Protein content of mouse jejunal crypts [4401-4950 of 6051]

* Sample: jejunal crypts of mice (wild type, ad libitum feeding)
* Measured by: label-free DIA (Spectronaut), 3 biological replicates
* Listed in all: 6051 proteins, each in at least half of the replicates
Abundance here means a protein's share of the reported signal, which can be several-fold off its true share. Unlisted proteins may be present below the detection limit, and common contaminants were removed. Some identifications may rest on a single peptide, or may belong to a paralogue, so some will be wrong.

Rank	Gene name	Protein id	Amount (ppm)	Seen in
4401	Limd1	Q9QXD8	21	3/3
4402	Mgme1	Q9CXC3	21	3/3
4403	Tap2	P36371	21	3/3
4404	Armc6	Q8BNU0	21	3/3
4405	Incenp	Q9WU62	21	3/3
4406	Mtmr12	Q80TA6	21	3/3
4407	Tonsl	Q6NZL6	21	3/3
4408	Mettl13	Q91YR5	21	3/3
4409	Fdft1	P53798	21	3/3
4410	Rnft1	Q9DCN7	21	3/3
4411	Cmbl	Q8R1G2	21	3/3
4412	Mtmr2	Q9Z2D1	21	3/3
4413	Cnot11	Q9CWN7	21	3/3
4414	Q3TQI7	Q3TQI7	21	3/3
4415	Atp6ap1	Q9R1Q9	21	3/3
4416	Lig3	P97386	21	3/3
4417	Nubp1	Q9R060	21	3/3
4418	Zw10	O54692	21	3/3
4419	Mvk	Q9R008	21	3/3
4420	Tm7sf3	Q9CRG1	21	3/3
4421	Elf3	Q3UPW2	21	3/3
4422	Nosip	Q9D6T0	21	3/3
4423	Qpctl	Q8BH73	21	2/3
4424	Taf9	Q8VI33	21	3/3
4425	Abhd10	Q6PE15	21	3/3
4426	Irf6	P97431	21	3/3
4427	Ube2f	Q9CY34	21	2/3
4428	Bid	P70444	21	3/3
4429	Rps19bp1	Q8C6B9	21	3/3
4430	Treh	Q9JLT2	21	3/3
4431	Eif2d	Q61211	21	3/3
4432	Pip4k2a/Pip4k2b	O70172	21	3/3
4433	Hpd	P49429	21	3/3
4434	Ncoa6	Q9JL19	21	3/3
4435	Rnaset2	Q9CQ01	21	3/3
4436	Ptbp2	Q91Z31	21	3/3
4437	Slc38a2	Q8CFE6	21	3/3
4438	Rnf128	Q9D304	21	3/3
4439	Hdhd2	Q3UGR5	21	3/3
4440	Fam114a1	Q9D281	21	3/3
4441	Eif4g3	Q80XI3	21	3/3
4442	Elp3	Q9CZX0	21	3/3
4443	Rdh10	Q8VCH7	21	3/3
4444	Tysnd1	Q9DBA6	21	3/3
4445	Gltp	Q9JL62	20	3/3
4446	St3gal1	P54751	20	3/3
4447	Sqstm1	Q64337	20	3/3
4448	Tmem30a	Q8VEK0	20	3/3
4449	Ctu2	Q3U308	20	3/3
4450	Abhd12	Q99LR1	20	3/3
4451	Atxn3	Q9CVD2	20	3/3
4452	Usp36	B1AQJ2	20	2/3
4453	Ppp2r5c	Q60996	20	3/3
4454	Pkn1	P70268	20	3/3
4455	Cmip	Q9D486	20	3/3
4456	Cenpa	O35216	20	3/3
4457	Wdr45	Q91VM3	20	3/3
4458	Timm17a	Q9Z0V8	20	3/3
4459	Helz	Q6DFV5	20	3/3
4460	Plcl2	Q8K394	20	3/3
4461	Xpo4	Q9ESJ0	20	3/3
4462	Man1b1	A2AJ15	20	3/3
4463	Ubxn7	Q6P5G6	20	3/3
4464	Gnl1	P36916	20	3/3
4465	Rpp14	Q9CQH8	20	3/3
4466	Elp4	Q9ER73	20	3/3
4467	Gnao1	P18872	20	3/3
4468	Atf1	P81269	20	3/3
4469	Ggt1	Q60928	20	3/3
4470	Cux1	P70403	20	3/3
4471	Bri3bp	Q8BXV2	20	2/3
4472	Tmem33	Q9CR67	20	2/3
4473	App	P12023	20	3/3
4474	Ckap5	A2AGT5	20	3/3
4475	Ascc1	Q9D8Z1	20	3/3
4476	Tprn	A2AI08	20	3/3
4477	Nbn	Q9R207	20	3/3
4478	Usf2	Q64705	20	3/3
4479	Xpnpep3	B7ZMP1	20	3/3
4480	Mtres1	Q9CQF4	20	3/3
4481	Pop5	Q9DB28	20	2/3
4482	Acox2	Q9QXD1	20	3/3
4483	Nkrf	Q8BY02	20	3/3
4484	Tmem177	Q8BPE4	20	2/3
4485	Fsaf1	Q8CIL4	20	3/3
4486	Pet100	P0DJE0	20	3/3
4487	Slc35a1	Q61420	20	2/3
4488	Tmem109	Q3UBX0	20	3/3
4489	Grhl2	Q8K5C0	20	3/3
4490	Alkbh3	Q8K1E6	20	3/3
4491	Napg	Q9CWZ7	20	3/3
4492	Tle3	Q08122	20	3/3
4493	Pyurf	Q9D1C3	20	2/3
4494	Mrm1	Q99J25	20	3/3
4495	Ipo4	Q8VI75	20	3/3
4496	Dab1	P97318	20	2/3
4497	Ddx55	Q6ZPL9	20	3/3
4498	Znf598	Q80YR4	20	3/3
4499	Inppl1	Q6P549	20	3/3
4500	Irf2bp1	Q8R3Y8	20	3/3
4501	Nr2c2	P49117	20	3/3
4502	Ift22	Q9DAI2	20	3/3
4503	Smap	Q9R0P4	20	3/3
4504	Cpped1	Q8BFS6	20	3/3
4505	Dbr1	Q923B1	20	3/3
4506	Nudt8	Q9CR24	20	3/3
4507	Dennd5b	A2RSQ0	20	2/3
4508	Kbtbd11	Q8BNW9	20	3/3
4509	Tpd52l1	O54818	20	3/3
4510	Dhx32	Q8BZS9	20	3/3
4511	Mcrip2	Q9CQB2	20	3/3
4512	Slc9a1	Q61165	20	3/3
4513	Hat1	Q8BY71	20	3/3
4514	Il18	P70380	20	3/3
4515	Rce1	P57791	20	2/3
4516	Ltv1	Q6NSQ7	20	3/3
4517	Cdc42ep4	Q9JM96	20	3/3
4518	Oma1	Q9D8H7	20	3/3
4519	Dtd1	Q9DD18	20	3/3
4520	Nipbl	Q6KCD5	20	3/3
4521	H2-Aa	P14434	20	3/3
4522	Smad1	P70340	20	3/3
4523	Prkaa2	Q8BRK8	20	3/3
4524	Dusp1	P28563	20	2/3
4525	Rnf20	Q5DTM8	20	3/3
4526	Papss2	O88428	20	3/3
4527	Dgkz	Q80UP3	20	3/3
4528	Mtfr1l	Q9CWE0	20	3/3
4529	Pelo	Q80X73	20	3/3
4530	Magi3	Q9EQJ9	20	3/3
4531	Usp24	B1AY13	20	3/3
4532	Baz1b	Q9Z277	20	3/3
4533	Nars2	Q8BGV0	20	3/3
4534	Slc22a1	O08966	20	3/3
4535	Slc35b1	P97858	20	2/3
4536	Akr1c18	Q8K023	20	3/3
4537	Bmp2k	Q91Z96	20	3/3
4538	Ep400	Q8CHI8	20	3/3
4539	Bsdc1	Q80Y55	20	3/3
4540	Lum	P51885	20	2/3
4541	Reep3	Q99KK1	20	3/3
4542	Taok2	Q6ZQ29	20	3/3
4543	Pgs1	Q8BHF7	20	3/3
4544	Cyp4b1	Q64462	20	3/3
4545	Ccl9	P51670	19	2/3
4546	Lrrc1	Q80VQ1	19	3/3
4547	Tmub2	Q3V209	19	3/3
4548	Tsen34	Q8BMZ5	19	3/3
4549	Stard3	Q61542	19	3/3
4550	Atf7ip	Q7TT18	19	3/3
4551	Gsdme	Q9Z2D3	19	3/3
4552	Smarca2	Q6DIC0	19	3/3
4553	Dph2	Q9CR25	19	3/3
4554	Dcxr	Q91X52	19	3/3
4555	Dis3l2	Q8CI75	19	3/3
4556	Usp3	Q91W36	19	3/3
4557	Akt1	P31750	19	3/3
4558	Riox1	Q9JJF3	19	3/3
4559	Pfkp	Q9WUA3	19	3/3
4560	Pdp1	Q3UV70	19	3/3
4561	Cgas	Q8C6L5	19	2/3
4562	Pwp2	Q8BU03	19	3/3
4563	Cebpb	P28033	19	2/3
4564	Rell1	Q8K2J7	19	3/3
4565	Cyp2j6	O54750	19	3/3
4566	Itgav	P43406	19	3/3
4567	Eif2ak3	Q9Z2B5	19	3/3
4568	Fundc1	Q9DB70	19	3/3
4569	Ccl6	P27784	19	3/3
4570	Pus10	Q9D3U0	19	3/3
4571	Eloa	Q8CB77	19	3/3
4572	Wdr74	Q8VCG3	19	3/3
4573	Cnn2	Q08093	19	3/3
4574	Taf6	Q62311	19	3/3
4575	Gtf3c1	Q8K284	19	3/3
4576	Tmc4	Q7TQ65	19	3/3
4577	Fmr1	P35922	19	3/3
4578	Cdkn1b	P46414	19	3/3
4579	Zcchc10	Q9CX48	19	3/3
4580	Rif1	Q6PR54	19	3/3
4581	Mrpl10	Q3TBW2	19	2/3
4582	Lrrc57	Q9D1G5	19	3/3
4583	Stk17b	Q8BG48	19	3/3
4584	Rcbtb2	Q99LJ7	19	3/3
4585	Eif4e2	Q8BMB3	19	3/3
4586	Lrrc19	Q8BZT5	19	3/3
4587	Nisch	Q80TM9	19	3/3
4588	Pyroxd2	Q3U4I7	19	2/3
4589	Fibp	Q9JI19	19	2/3
4590	Washc3	Q9CR27	19	2/3
4591	Washc1	Q8VDD8	19	3/3
4592	Med24	Q99K74	19	3/3
4593	Ptpa	P58389	19	3/3
4594	Iigp1	Q9QZ85	19	3/3
4595	Pias4	Q9JM05	19	3/3
4596	Utp23	Q9CX11	19	3/3
4597	Atpaf2	Q91YY4	19	3/3
4598	Fdps	Q920E5	19	3/3
4599	Trmt1l	A2RSY6	19	3/3
4600	Ube2c	Q9D1C1	19	2/3
4601	Fam174b	Q8K064	19	2/3
4602	Ghrl	Q9EQX0	19	3/3
4603	Impdh1	P50096	19	3/3
4604	Mto1	Q923Z3	19	3/3
4605	Traf2	P39429	19	2/3
4606	Srxn1	Q9D975	19	3/3
4607	Ctc1	Q5SUQ9	19	2/3
4608	Abcb1a	P21447	19	3/3
4609	Wdr6	Q99ME2	19	3/3
4610	Rpf1	Q7TND5	19	3/3
4611	Golt1a	Q9DCQ3	19	2/3
4612	Rragc	Q99K70	19	3/3
4613	Edem3	Q2HXL6	19	3/3
4614	Dctd	Q8K2D6	19	3/3
4615	Cyp2c55	Q9D816	19	2/3
4616	Mcpt2	P15119	19	3/3
4617	Zdhhc6	Q9CPV7	19	2/3
4618	Nudt12	Q9DCN1	19	3/3
4619	Vipas39	Q8BGQ1	19	3/3
4620	Tmem167a	Q9CR64	19	2/3
4621	Chid1	Q922Q9	19	3/3
4622	Bcar3	Q9QZK2	19	3/3
4623	Itm2c	Q91VK4	19	3/3
4624	Mical2	Q8BML1	19	3/3
4625	Mon2	Q80TL7	19	3/3
4626	Golga3	P55937	19	3/3
4627	Krtcap2	Q5RL79	18	2/3
4628	Ap4s1	Q9WVL1	18	3/3
4629	Chp2	Q9D869	18	2/3
4630	Strn4	P58404	18	3/3
4631	Nck1	Q99M51	18	3/3
4632	Mbd1	Q9Z2E2	18	3/3
4633	Hmgcs2	P54869	18	3/3
4634	Commd10	Q8JZY2	18	2/3
4635	Ubxn6	Q99PL6	18	3/3
4636	Slc12a8	Q8VI23	18	3/3
4637	Inip	Q3TXT3	18	3/3
4638	Ptprc	P06800	18	3/3
4639	Zbp1	Q9QY24	18	2/3
4640	Nmnat3	Q99JR6	18	2/3
4641	Epm2aip1	Q8VEH5	18	2/3
4642	Fut4	Q11127	18	3/3
4643	Slc30a6	Q8BJM5	18	2/3
4644	Dennd2d	Q91VV4	18	3/3
4645	Pnpla2	Q8BJ56	18	3/3
4646	Noxa1	Q8CJ00	18	3/3
4647	Arl6ip1	Q9JKW0	18	2/3
4648	Upp1	P52624	18	3/3
4649	Ube2v2	Q9D2M8	18	3/3
4650	Eif1ad	Q3THJ3	18	3/3
4651	Apip	Q9WVQ5	18	3/3
4652	Nos2	P29477	18	3/3
4653	Trmu	Q9DAT5	18	3/3
4654	Nectin1	Q9JKF6	18	3/3
4655	Miga2	Q8BK03	18	3/3
4656	Eef1akmt1	Q9CY45	18	3/3
4657	Zwint	Q9CQU5	18	3/3
4658	Isg15	Q64339	18	3/3
4659	Orc2	Q60862	18	2/3
4660	Pipox	Q9D826	18	3/3
4661	Coa8	Q9CQW7	18	3/3
4662	Prom1	O54990	18	3/3
4663	Get4	Q9D1H7	18	2/3
4664	Cops9	Q3U898	18	3/3
4665	Naa16	Q9DBB4	18	3/3
4666	Acot2	Q9QYR9	18	3/3
4667	Pde5a	Q8CG03	18	3/3
4668	Arpc5l	Q9D898	18	2/3
4669	Rbm4	Q8C7Q4	18	3/3
4670	Tmtc3	Q8BRH0	18	3/3
4671	Kat8	Q9D1P2	18	3/3
4672	Cmtm4	Q8CJ61	18	3/3
4673	Nabp2	Q8R2Y9	18	3/3
4674	Ngdn	Q9DB96	18	3/3
4675	Entpd5	Q9WUZ9	18	3/3
4676	Ppp1r9b	Q6R891	18	3/3
4677	Fosl2	P47930	18	3/3
4678	Q9D7E4	Q9D7E4	18	3/3
4679	Zc3h15	Q3TIV5	18	3/3
4680	Mrgbp	Q9DAT2	18	3/3
4681	Noa1	Q9JJG9	18	3/3
4682	Sdf2	Q9DCT5	18	3/3
4683	Cox10	Q8CFY5	18	3/3
4684	Dmac2l	Q9CRA7	18	3/3
4685	Exph5	Q0VAV2	18	2/3
4686	Mlh1	Q9JK91	18	3/3
4687	Znf512	Q69Z99	18	3/3
4688	Herc4	Q6PAV2	18	3/3
4689	Cracd	Q5PR69	18	3/3
4690	Panx1	Q9JIP4	18	2/3
4691	Sntb2	Q61235	18	2/3
4692	Lmod1	Q8BVA4	18	3/3
4693	Nsun4	Q9CZ57	18	3/3
4694	Cobll1	Q3UMF0	18	3/3
4695	Glul	P15105	18	3/3
4696	Rbmx	Q9WV02	18	3/3
4697	Cwc22	Q8C5N3	18	3/3
4698	Csrp1	P97315	18	3/3
4699	Gtf3c4	Q8BMQ2	18	3/3
4700	Ptpn12	P35831	18	3/3
4701	Tmem41a	Q9D8U2	18	3/3
4702	Znhit6	Q3UFB2	18	2/3
4703	Peak1	Q69Z38	18	3/3
4704	Itgb6	Q9Z0T9	18	3/3
4705	Msh3	P13705	18	3/3
4706	Arhgef10l	A2AWP8	18	3/3
4707	Pogz	Q8BZH4	18	3/3
4708	Aftph	Q80WT5	18	3/3
4709	Fitm2	P59266	18	2/3
4710	Tmem209	Q8BRG8	18	3/3
4711	Nktr	P30415	18	3/3
4712	Fxr1	Q61584	18	3/3
4713	Ggnbp2	Q5SV77	18	2/3
4714	Ythdc1	E9Q5K9	18	3/3
4715	Hmga2	P52927	17	3/3
4716	Ube2h	P62257	17	2/3
4717	Mphosph6	Q9D1Q1	17	3/3
4718	Gorasp1	Q91X51	17	3/3
4719	Lpgat1	Q91YX5	17	3/3
4720	Top3b	Q9Z321	17	3/3
4721	Gps1	Q99LD4	17	3/3
4722	Limd2	Q8BGB5	17	3/3
4723	Acp3	Q8CE08	17	3/3
4724	Kif1c	O35071	17	3/3
4725	Ralgapa2	A3KGS3	17	3/3
4726	Adgre5	Q9Z0M6	17	3/3
4727	Pbxip1	Q3TVI8	17	3/3
4728	Nanp	Q9CPT3	17	3/3
4729	Rpap3	Q9D706	17	3/3
4730	Med6	Q921D4	17	3/3
4731	Fadd	Q61160	17	3/3
4732	Tbc1d9b	Q5SVR0	17	3/3
4733	Ces1	Q8VCC2	17	2/3
4734	Ptprg	Q05909	17	3/3
4735	Lipt1	Q8VCM4	17	3/3
4736	Pi4k2a	Q2TBE6	17	3/3
4737	Tmem106a	Q8VC04	17	3/3
4738	Cdc27	A2A6Q5	17	3/3
4739	Mst1r	Q62190	17	3/3
4740	B3galt6	Q91Z92	17	3/3
4741	Smoc2	Q8CD91	17	3/3
4742	Adcy6	Q01341	17	3/3
4743	Gcc1	Q9D4H2	17	3/3
4744	Pyhin1	Q8BV49	17	3/3
4745	Pex13	Q9D0K1	17	3/3
4746	Tbk1	Q9WUN2	17	3/3
4747	Flot2	Q60634	17	3/3
4748	Pnliprp1	Q5BKQ4	17	3/3
4749	Ppp4r1	Q8K2V1	17	3/3
4750	Enpp5	Q9EQG7	17	3/3
4751	Rab22a	P35285	17	3/3
4752	Ldb3	Q9JKS4	17	3/3
4753	Vps37c	Q8R105	17	3/3
4754	Gnptg	Q6S5C2	17	3/3
4755	Arfrp1	Q8BXL7	17	3/3
4756	Nostrin	Q6WKZ7	17	3/3
4757	Lipt2	Q9D009	17	3/3
4758	Gins2	Q9D600	17	3/3
4759	Nsmce1	Q9D720	17	3/3
4760	Mapk9	Q9WTU6	17	3/3
4761	Nherf4	Q99MJ6	17	3/3
4762	Prim1	P20664	17	3/3
4763	Orc1	Q9Z1N2	17	3/3
4764	Cks2	P56390	17	3/3
4765	Mrpl1	Q99N96	17	3/3
4766	Maea	Q4VC33	17	3/3
4767	Grk6	O70293	17	3/3
4768	Brd3	Q8K2F0	17	3/3
4769	Maco1	Q7TQE6	17	3/3
4770	Mlf2	Q99KX1	17	3/3
4771	Exoc5	Q3TPX4	17	3/3
4772	Magi1	Q6RHR9	17	3/3
4773	Pip5k1b	P70181	17	2/3
4774	Alg2	Q9DBE8	17	3/3
4775	Pclaf	Q9CQX4	17	3/3
4776	Hirip3	Q8BLH7	17	3/3
4777	Col12a1	Q60847	17	3/3
4778	Clic4	Q9QYB1	17	3/3
4779	H6pd	Q8CFX1	17	3/3
4780	Fxr2	Q9WVR4	17	3/3
4781	Mon1a	Q6PDG8	17	3/3
4782	Vps45	P97390	17	3/3
4783	Gemin6	Q9CX53	17	3/3
4784	Mkrn2	Q9ERV1	17	3/3
4785	Hycc2	Q8C729	17	3/3
4786	Noc3l	Q8VI84	17	3/3
4787	Atad2	Q8CDM1	17	3/3
4788	Naaa	Q9D7V9	17	3/3
4789	Cfap298	Q8BL95	17	3/3
4790	Cpe	Q00493	17	3/3
4791	Gon7	P0C8B4	17	2/3
4792	Nbr1	P97432	17	3/3
4793	Med21	Q9CQ39	17	3/3
4794	Parp12	Q8BZ20	17	2/3
4795	Klf13	Q9JJZ6	17	2/3
4796	Defa2	P28309	17	3/3
4797	Med8	Q9D7W5	17	2/3
4798	Muc4	Q8JZM8	17	3/3
4799	Echdc3	Q9D7J9	17	3/3
4800	Zfyve19	Q9DAZ9	17	3/3
4801	Ankrd46	Q8BTZ5	17	2/3
4802	Phf6	Q9D4J7	17	3/3
4803	Dpagt1	P42867	16	3/3
4804	Jmjd8	Q3TA59	16	2/3
4805	Hgsnat	Q3UDW8	16	2/3
4806	Ube2r2	Q6ZWZ2	16	2/3
4807	Ctdnep1	Q3TP92	16	3/3
4808	Terf2ip	Q91VL8	16	3/3
4809	Tp53rkb	Q99PW4	16	3/3
4810	Plpp2	Q9DAX2	16	2/3
4811	Tmed1	Q3V009	16	3/3
4812	Cops5	O35864	16	3/3
4813	Carnmt1	Q80UY1	16	3/3
4814	Gramd2b	Q6PEM6	16	3/3
4815	Racgap1	Q9WVM1	16	3/3
4816	Klf3	Q60980	16	2/3
4817	Kyat1	Q8BTY1	16	3/3
4818	Ttc5	Q99LG4	16	3/3
4819	Cstf2t	Q8C7E9	16	3/3
4820	Tmx4	Q8C0L0	16	2/3
4821	Rap1gap	A2ALS5	16	3/3
4822	Klhdc4	Q921I2	16	3/3
4823	Vps53	Q8CCB4	16	3/3
4824	Pi4k2b	Q8CBQ5	16	3/3
4825	Gimd1	E9PW74	16	3/3
4826	Ears2	Q9CXJ1	16	3/3
4827	Slc11a2	P49282	16	3/3
4828	Eif1a	Q60872	16	2/3
4829	Rabgap1	A2AWA9	16	3/3
4830	Sumo2	P61957	16	3/3
4831	Hmgcr	Q01237	16	3/3
4832	Tbc1d10a	P58802	16	3/3
4833	Sars2	Q9JJL8	16	3/3
4834	Pard3b	Q9CSB4	16	2/3
4835	Letmd1	Q924L1	16	2/3
4836	Ipo11	Q8K2V6	16	3/3
4837	Elof1	P60003	16	3/3
4838	Trim43b/Trim43c/Trim43a	P86448	16	2/3
4839	S100g	P97816	16	3/3
4840	Rfx1	P48377	16	3/3
4841	Hnf1a	P22361	16	3/3
4842	Coq8b	Q566J8	16	3/3
4843	Wdr41	Q3UDP0	16	3/3
4844	Enpp3	Q6DYE8	16	3/3
4845	Spast	Q9QYY8	16	3/3
4846	Rprd2	Q6NXI6	16	3/3
4847	Man2c1	Q91W89	16	2/3
4848	Q9CYS6	Q9CYS6	16	3/3
4849	Rpusd4	Q9CWX4	16	3/3
4850	Elac2	Q80Y81	16	3/3
4851	Wac	Q924H7	16	2/3
4852	Taf3	Q5HZG4	16	3/3
4853	Med23	Q80YQ2	16	3/3
4854	Cutc	Q9D8X1	16	3/3
4855	Sema4a	Q62178	16	3/3
4856	Tor2a	Q8R1J9	16	3/3
4857	Toe1	Q9D2E2	16	3/3
4858	Ctu1	Q99J10	16	3/3
4859	Pip4k2c	Q91XU3	16	3/3
4860	Kif1a/Kif1b	P33173	16	2/3
4861	Lpxn	Q99N69	16	3/3
4862	Itsn1	Q9Z0R4	16	3/3
4863	Pum2	Q80U58	16	2/3
4864	Thada	A8C756	16	3/3
4865	Saysd1	Q8K190	16	3/3
4866	Irak4	Q8R4K2	16	3/3
4867	Tecpr1	Q80VP0	16	2/3
4868	Ovca2	Q9D7E3	16	3/3
4869	Ccdc9	Q8VC31	16	3/3
4870	Mios	Q8VE19	16	3/3
4871	Pomp	Q9CQT5	16	2/3
4872	Tmem260	Q8BMD6	16	2/3
4873	Ncdn	Q9Z0E0	16	3/3
4874	Tln2	Q71LX4	16	3/3
4875	Yipf6	Q8BR70	16	3/3
4876	Mcrip1	Q3UGS4	16	3/3
4877	Afg2a	Q3UMC0	16	3/3
4878	Irf2bpl	Q8K3X4	16	3/3
4879	Ces1e	Q64176	16	3/3
4880	Gdpgp1	Q3TLS3	16	3/3
4881	Kit	P05532	16	3/3
4882	Unc119b	Q8C4B4	16	3/3
4883	Ncor1	Q60974	16	3/3
4884	Cdc23	Q8BGZ4	16	3/3
4885	Fto	Q8BGW1	16	3/3
4886	Rhpn2	Q8BWR8	16	3/3
4887	Dusp3	Q9D7X3	16	3/3
4888	Golm2	Q6P2L7	16	3/3
4889	Cd3g	P11942	16	2/3
4890	Wdr13	Q91V09	16	3/3
4891	Gpatch4	Q3TFK5	16	3/3
4892	Mbnl2	Q8C181	16	3/3
4893	Vps33b	P59016	15	3/3
4894	Chaf1b	Q9D0N7	15	3/3
4895	Dnaaf5	B9EJR8	15	3/3
4896	Cog3	Q8CI04	15	3/3
4897	P01664	P01664	15	3/3
4898	Ube2g1	P62254	15	3/3
4899	Dda1	Q9D9Z5	15	2/3
4900	Dapk2	Q8VDF3	15	3/3
4901	Fam76b	Q80XP8	15	3/3
4902	Glmp	Q9JHJ3	15	2/3
4903	Tbc1d8b	A3KGB4	15	3/3
4904	Arhgap21	Q6DFV3	15	3/3
4905	Gnl3l	Q6PGG6	15	2/3
4906	Q80X32	Q80X32	15	3/3
4907	Ccdc22	Q9JIG7	15	3/3
4908	Cetn2	Q9R1K9	15	3/3
4909	Ehmt2	Q9Z148	15	3/3
4910	Trrap	Q80YV3	15	3/3
4911	Kat6a	Q8BZ21	15	2/3
4912	Mlycd	Q99J39	15	3/3
4913	Tgfbi	P82198	15	3/3
4914	Bod1l	E9Q6J5	15	3/3
4915	Ercc6l	Q8BHK9	15	3/3
4916	Arfip2	Q8K221	15	3/3
4917	Urah	Q9CRB3	15	2/3
4918	Ldhd	Q7TNG8	15	3/3
4919	Nek3	Q9R0A5	15	3/3
4920	Rngtt	O55236	15	3/3
4921	Clec2h	Q8C1T8	15	2/3
4922	Acot9	Q9R0X4	15	3/3
4923	Dhx29	Q6PGC1	15	3/3
4924	Itprid2	Q922B9	15	3/3
4925	Slc2a2	P14246	15	3/3
4926	Zmym2	Q9CU65	15	3/3
4927	Ndufaf6	A2AIL4	15	2/3
4928	Smg7	Q5RJH6	15	3/3
4929	Rgs3	Q9DC04	15	3/3
4930	Shroom3	Q9QXN0	15	3/3
4931	Rab3a	P63011	15	3/3
4932	Slc39a4	Q78IQ7	15	2/3
4933	Commd9	Q8K2Q0	15	3/3
4934	Znf143	O70230	15	3/3
4935	RO60	O08848	15	3/3
4936	Wdr33	Q8K4P0	15	3/3
4937	Septin8	Q8CHH9	15	3/3
4938	Tfb2m	Q3TL26	15	3/3
4939	Smc5	Q8CG46	15	3/3
4940	Stag1	Q9D3E6	15	3/3
4941	Ampd3	O08739	15	3/3
4942	Osbpl6	Q8BXR9	15	3/3
4943	Zfyve21	Q8VCM3	15	3/3
4944	Csnk1g3	Q8C4X2	15	3/3
4945	Tbp/Tbpl2	P29037	15	2/3
4946	Clic6	Q8BHB9	15	3/3
4947	Wbp2	P97765	15	2/3
4948	Plpp6	Q9D4F2	15	2/3
4949	Ing2	Q9ESK4	15	3/3
4950	Pgap3	A2A559	15	2/3